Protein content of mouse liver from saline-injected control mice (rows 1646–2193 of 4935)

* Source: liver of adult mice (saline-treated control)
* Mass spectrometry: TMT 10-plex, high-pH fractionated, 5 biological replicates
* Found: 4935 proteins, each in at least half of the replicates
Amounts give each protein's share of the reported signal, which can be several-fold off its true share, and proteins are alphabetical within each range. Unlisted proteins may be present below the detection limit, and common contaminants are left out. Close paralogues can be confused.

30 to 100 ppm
Symbol,Accession
Aarsd1,Q3THG9
Abcb8,Q9CXJ4
Abcc6,Q9R1S7
Abhd11,Q8K4F5
Ablim1,Q8K4G5
Acot8,P58137
Acox3,Q9EPL9
Acp1,Q9D358
Acp5,Q05117
Acsl4,Q9QUJ7
Acyp1,P56376
Ada,P03958
Add1,Q9QYC0
Adrm1,Q9JKV1
Afg3l1,Q920A7
Afm,O89020
Ago2,Q8CJG0
Aif1,O70200
Aifm2,Q8BUE4
Akr1b7,P21300
Akt2,Q60823
Aldoc,P05063
Alyref/Alyref2,O08583
Ank3,G5E8K5
Ankfy1,Q810B6
Anxa3,O35639
Ap2s1,P62743
Apex1,P28352
Apoc1,P34928
Arfgef2,A2A5R2
Arglu1,Q3UL36
Arhgef19,Q8BWA8
Arl6ip5,Q8R5J9
Arl8b,Q9CQW2
Arpc1a,Q9R0Q6
Arpc5,Q9CPW4
Arpp19,P56212
Ascc3,E9PZJ8
Aspg,A0JNU3
Asrgl1,Q8C0M9
Atp1b3,P97370
Atp5mf,P56135
Atp6v1f,Q9D1K2
Atp6v1h,Q8BVE3
Atxn10,P28658
Baiap2,Q8BKX1
Bcl2l13,P59017
Bclaf1,Q8K019
Bcs1l,Q9CZP5
Birc6,O88738
Bola3,Q8CEI1
Bpgm,P15327
Btf3l4,Q9CQH7
Bub3,Q9WVA3
C2cd2,E9Q3C1
C5,P06684
Ca1,P13634
Ca8,P28651
Capn1,O35350
Capn2,O08529
Carhsp1,Q9CR86
Casp3,P70677
Casp6,O08738
Casp7,P97864
Cavin2,Q63918
Ccar2,Q8VDP4
Ccdc25,Q78PG9
Ccdc93,Q7TQK5
Cd2ap,Q9JLQ0
Cd36,Q08857
Cd47,Q61735
Cdc5l,Q6A068
Cdk6,Q64261
Ces3b,Q8VCU1
Chd4,Q6PDQ2
Chd7,A2AJK6
Chp1,P61022
Ciapin1,Q8WTY4
Cideb,O70303
Cisd2,Q9CQB5
Ckb,Q04447
Cldn3,Q9Z0G9
Clic1,Q9Z1Q5
Clip1,Q922J3
Clpb,Q60649
Clptm1,Q8VBZ3
Cmah,Q61419
Cmas,Q99KK2
Cmpk2,Q3U5Q7
Cnot1,Q6ZQ08
Cnot3,Q8K0V4
Cnpy3,Q9DAU1
Coa3,Q9D2R6
Col6a1,Q04857
Col6a2,Q02788
Cops3,O88543
Cops5,O35864
Coq3,Q8BMS4
Coq7,P97478
Coro1a,O89053
Coro7,Q9D2V7
Cpne1,Q8C166
Cpped1,Q8BFS6
Csk,P41241
Csnk1a1,Q8BK63
Csnk2a2,O54833
Csrp1,P97315
Ctbp1/Ctbp2,O88712
Ctsa,P16675
Ctsc,P97821
Cul2,Q9D4H8
Cul3,Q9JLV5
Cul4a,Q3TCH7
Cyp4b1,Q64462
Dag1,Q62165
Dcun1d1,Q9QZ73
Ddx21,Q9JIK5
Dek,Q7TNV0
Dennd5b,A2RSQ0
Denr,Q9CQJ6
Derl1,Q99J56
Dhrs11,Q3U0B3
Dhrs7b,Q99J47
Dixdc1,Q80Y83
Dkc1,Q9ESX5
Dmd,P11531
Dnajb12,Q9QYI4
Dnajc25,A2ALW5
Dnajc7,Q9QYI3
Dpm1,O70152
Dpp7,Q9ET22
Drg1,P32233
Drg2,Q9QXB9
Dsc2,P55292
Dysf,Q9ESD7
Ebp,P70245
Efl1,Q8C0D5
Ehd4,Q9EQP2
Eif3i,Q9QZD9
Eif3k,Q9DBZ5
Eif3m,Q99JX4
Eif4e,P63073
Elac2,Q80Y81
Eloc,P83940
Emc8,O70378
Emd,O08579
Eml2,Q7TNG5
Eml4,Q3UMY5
Endog,O08600
Epb41l5,Q8BGS1
Ergic1,Q9DC16
Esyt1,Q3U7R1
Esyt2,Q3TZZ7
Etnk2,A7MCT6
Ewsr1,Q61545
Fads1,Q920L1
Faf2,Q3TDN2
Fahd2a,Q3TC72
Fam107b,Q3TGF2
Fam114a2,Q8VE88
Fam234a,Q8C0Z1
Farp2,Q91VS8
Fau,P62862
Fdft1,P53798
Fgd6,Q69ZL1
Fhip2a,Q8CDM8
Fis1,Q9CQ92
Fkbp11,Q9D1M7
Fkbp15,Q6P9Q6
Fkbp2,P45878
Flot1,O08917
Flot2,Q60634
Fmo4,Q8VHG0
Fscn1,Q61553
Fxn,O35943
Fxr1,Q61584
G6pc1,P35576
G6pdx,Q00612
Gabarapl1,Q8R3R8
Gak,Q99KY4
Gale,Q8R059
Gapvd1,Q6PAR5
Gas2,P11862
Gbp3,Q61107
Gchfr,P99025
Gcsh,Q91WK5
Get3,O54984
Gfm2,Q8R2Q4
Gfus,P23591
Ggct,Q9D7X8
Ghitm,Q91VC9
Gjb1,P28230
Gmppa,Q922H4
Gna11,P21278
Gng5,Q80SZ7
Gnpda1,O88958
Gns,Q8BFR4
Golga2,Q921M4
Golga3,P55937
Golga5,Q9QYE6
Gpld1,O70362
Gps1,Q99LD4
Gpx4,O70325
Grb2,Q60631
Gripap1,Q8VD04
Gstm5,P48774
Gyg1,Q9R062
H2-Q10,P01898
Habp4,Q9JKS5
Hacd2,Q9D3B1
Hcfc1,Q61191
Hcls1,P49710
Hdac1,O09106
Helz2,E9QAM5
Hexa,P29416
Hgs,Q99LI8
Hip1r,Q9JKY5
Hk1,P17710
Hmox2,O70252
Hnrnpa1,P49312
Hnrnpll,Q921F4
Hook3,Q8BUK6
Hpcal1/Hpca,P62748
Hras,Q61411
Hsd17b7,O88736
Ifi35,Q9D8C4
Ifih1,Q8R5F7
Ilf3,Q9Z1X4
Inpp1,P49442
Isoc2b,Q9DCC7
Itga2b,Q9QUM0
Itih1,Q61702
Itpa,Q9D892
Itpr2,Q9Z329
Kif1b,Q60575
Klc4,Q9DBS5
Kpna1,Q60960
Ktn1,Q61595
Lancl2,Q9JJK2
Larp4,Q8BWW4
Lin7a,Q8JZS0
Lmf1,Q3U3R4
Lpp,Q8BFW7
Lrba,Q9ESE1
Lrrc47,Q505F5
Ltn1,Q6A009
Luc7l2,Q7TNC4
Luc7l3,Q5SUF2
Lyn,P25911
Lypla2,Q9WTL7
Lyplal1,Q3UFF7
Lzic,Q8K3C3
M6pr,P24668
Magoh/Magohb,P61327
Magt1,Q9CQY5
Maip1,Q8BHE8
Manba,Q8K2I4
Maoa,Q64133
Map2k3,O09110
Mapk1,P63085
Mapk3,Q63844
Mat2b,Q99LB6
Mbl1,P39039
Mcts1,Q9DB27
Mdp1,Q9D967
Mecp2,Q9Z2D6
Mfn2,Q80U63
Mmaa,Q8C7H1
Mmab,Q9D273
Mocos,Q14CH1
Mocs2,Q9Z224
Mospd2,Q9CWP6
Mpp1,P70290
Mrpl13,Q9D1P0
Mrpl24,Q9CQ06
Mrpl37,Q921S7
Mrpl39,Q9JKF7
Mrpl41,Q9CQN7
Mrps23,Q8VE22
Mrps26,Q80ZS3
Mrps30,Q9D0G0
Mrps34,Q9JIK9
Mrps35,Q8BJZ4
Mrps9,Q9D7N3
Mt-Cyb,P00158
Mta2,Q9R190
Mtap,Q9CQ65
Mtch1,Q791T5
Mtr,A6H5Y3
Mtus1,Q5HZI1
Mvd,Q99JF5
Mvk,Q9R008
Mycbp,Q9EQS3
Mydgf,Q9CPT4
Myo1d,Q5SYD0
Naa16,Q9DBB4
Naa50,Q6PGB6
Nap1l1,P28656
Napa,Q9DB05
Napg,Q9CWZ7
Nat2,P50295
Nceh1,Q8BLF1
Ncstn,P57716
Ndufa3,Q9CQ91
Ndufaf1,Q9CWX2
Ndufaf2,Q59J78
Ndufb3,Q9CQZ6
Ndufs5,Q99LY9
Nedd8,P29595
Nfia,Q02780
Nfu1,Q9QZ23
Nif3l1,Q9EQ80
Nlrx1,Q3TL44
Nmi,O35309
Nmnat3,Q99JR6
Nmral1,Q8K2T1
Nnmt,O55239
Nolc1,E9Q5C9
Npl,Q9DCJ9
Nqo1,Q64669
Nucks1,Q80XU3
Nudt16,Q6P3D0
Nudt21,Q9CQF3
Nup93,Q8BJ71
Nup98,Q6PFD9
Ogt,Q8CGY8
Osbpl1a,Q91XL9
Ostf1,Q62422
P01864,P01864
P01878,P01878
Palmd,Q9JHU2
Pam16,Q9CQV1
Parp1,P11103
Pcbd2,Q9CZL5
Pcmt1,P23506
Pcnp,Q6P8I4
Pcyox1,Q9CQF9
Pcyt1a,P49586
Pex1,Q5BL07
Pex6,Q99LC9
Pfas,Q5SUR0
Pgm3,Q9CYR6
Pgp,Q8CHP8
Pgrmc2,Q80UU9
Phka1,P18826
Phka2,Q8BWJ3
Phkg2,Q9DB30
Phyhd1,Q9DB26
Pi4ka,E9Q3L2
Pik3ap1,Q9EQ32
Plbd1,Q8VCI0
Plbd2,Q3TCN2
Pmvk,Q9D1G2
Pnn,O35691
Pnpla8,Q8K1N1
Poldip2,Q91VA6
Ppil1,Q9D0W5
Ppl,Q9R269
Ppm1g,Q61074
Ppp1ca,P62137
Ppp1r12c,Q3UMT1
Ppp1r21,Q3TDD9
Ppp2r2a,Q6P1F6
Ppp2r5a,Q6PD03
Ppp2r5e,Q61151
Ppp6c,Q9CQR6
Ppt1,O88531
Prkaa2,Q8BRK8
Prkab1,Q9R078
Prpf6,Q91YR7
Prrc1,Q3UPH1
Prrc2a,Q7TSC1
Prrc2c,Q3TLH4
Psip1,Q99JF8
Ptcd3,Q14C51
Ptma,P26350
Ptpa,P58389
Ptrh2,Q8R2Y8
Puf60,Q3UEB3
Pxn,Q8VI36
Pygb,Q8CI94
Pym1,Q8CHP5
Q8VE95,Q8VE95
Rab32,Q9CZE3
Rab5b,P61021
Rab9a,Q9R0M6
Rac1/Rac2/Rac3,P63001
Rad23a,P54726
Rangap1,P46061
Rars2,Q3U186
Rasgrf1,P27671
Rbm25,B2RY56
Rbm47,Q91WT8
Rbm8a,Q9CWZ3
Rbpms,Q9WVB0
Rheb,Q921J2
Ripk1,Q60855
Rnf2,Q9CQJ4
Rpl22,P67984
Rpl38,Q9JJI8
Rras2,P62071
Rsl1d1,Q8BVY0
Rtn1,Q8K0T0
Rtn4,Q99P72
Rtn4ip1,Q924D0
S100a1,P56565
S100a13,P97352
Sap18,O55128
Sarnp,Q9D1J3
Scamp1,Q8K021
Scarb2,O35114
Sdc1,P18828
Sec11a,Q9R0P6
Sec16b,Q91XT4
Sec23b,Q9D662
Sec62,Q8BU14
Selenbp2,Q63836
Selenof,Q9ERR7
Septin10,Q8C650
Serpinf1,P97298
Serping1,P97290
Setd3,Q91WC0
Sgpp1,Q9JI99
Sgta,Q8BJU0
Sirt2,Q8VDQ8
Sirt5,Q8K2C6
Skic8,Q9ERF3
Slc16a1,P53986
Slc22a1,O08966
Slc22a27,Q76M72
Slc38a3,Q9DCP2
Slc39a7,Q31125
Slc4a1,P04919
Slco1a1,Q9QXZ6
Slco2b1,Q8BXB6
Slirp,Q9D8T7
Slk,O54988
Slmap,Q3URD3
Smarca5,Q91ZW3
Snap23,O09044
Snap29,Q9ERB0
Snrpa1,P57784
Snrpd3,P62320
Snrpg,P62309
Snu13,Q9D0T1
Snx1,Q9WV80
Snx4,Q91YJ2
Son,Q9QX47
Spcs3,Q6ZWQ7
Spg7,Q3ULF4
Sri,Q6P069
Srm,Q64674
Srsf3,P84104
Srsf7,Q8BL97
Stap2,Q8R0L1
Stau1,Q9Z108
Steap4,Q923B6
Stim1,P70302
Stom,P54116
Sts,P50427
Stx12,Q9ER00
Stx4,P70452
Stx7,O70439
Sub1,P11031
Sugt1,Q9CX34
Sult2a2,P50236
Supt16h,Q920B9
Supt5h,O55201
Surf1,P09925
Svil,Q8K4L3
Syne1,Q6ZWR6
Taok3,Q8BYC6
Tap2,P36371
Tapbp,Q9R233
Tapt1,Q4VBD2
Tbl2,Q9R099
Tcea1,P10711
Tex2,Q6ZPJ0
Tfr2,Q9JKX3
Thop1,Q8C1A5
Timm10,P62073
Timm50,Q9D880
Timm8a1,Q9WVA2
Timm8b,P62077
Timm9,Q9WV98
Tiprl,Q8BH58
Tm9sf2,P58021
Tm9sf3,Q9ET30
Tmed5,Q9CXE7
Tmed9,Q99KF1
Tmem109,Q3UBX0
Tmem135,Q9CYV5
Tmem33,Q9CR67
Tmtc3,Q8BRH0
Tmx2,Q9D710
Tmx3,Q8BXZ1
Tnnc2,P20801
Tnnt3,Q9QZ47
Tnpo1,Q8BFY9
Tns2,Q8CGB6
Tollip,Q9QZ06
Tor1aip2,Q8BYU6
Tpd52,Q62393
Tpm2,P58774
Trappc3,O55013
Trnt1,Q8K1J6
Tsg101,Q61187
Tsn,Q62348
Tuba4a,P68368
Txndc17,Q9CQM5
U2surp,Q6NV83
Uap1,Q91YN5
Uba2,Q9Z1F9
Uba6,Q8C7R4
Ube2i,P63280
Ube2v1,Q9CZY3
Ube3a,O08759
Ubqln1,Q8R317
Ubr2,Q6WKZ8
Ubxn4,Q8VCH8
Uchl3/Uchl4,Q9JKB1
Uchl5,Q9WUP7
Ufc1,Q9CR09
Ufd1,P70362
Ufsp2,Q99K23
Ugt3a1,Q3UP75
Urad,Q283N4
Usp24,B1AY13
Usp7,Q6A4J8
Vac14,Q80WQ2
Vamp8,O70404
Vat1,Q62465
Vbp1,P61759
Vps26b,Q8C0E2
Vps35l,Q8BWQ6
Vps36,Q91XD6
Vps52,Q8C754
Vtn,P29788
Washc5,Q8C2E7
Wbp11,Q923D5
Wbp2,P97765
Yars2,Q8BYL4
Ykt6,Q9CQW1
Yme1l1,O88967
Ythdf3,Q8BYK6
Zmpste24,Q80W54
Znf207,Q9JMD0
Zyx,Q62523